**RPL19A (Large ribosomal subunit protein eL19), Candida albicans [A0A1D8PK40]**

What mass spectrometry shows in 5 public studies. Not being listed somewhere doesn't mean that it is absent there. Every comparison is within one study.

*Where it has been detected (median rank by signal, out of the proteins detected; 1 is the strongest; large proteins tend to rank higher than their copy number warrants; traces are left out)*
• cultured cells — no. 40 of 3400 (4 studies, 33 to 68)
• bone marrow-derived macrophages (Mus musculus with Candida albicans) — no. 400 of 9300 (1 study)

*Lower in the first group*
• Candida albicans SC5314 cells; Lee medium vs YNB minimal medium: 1.8x (n=4)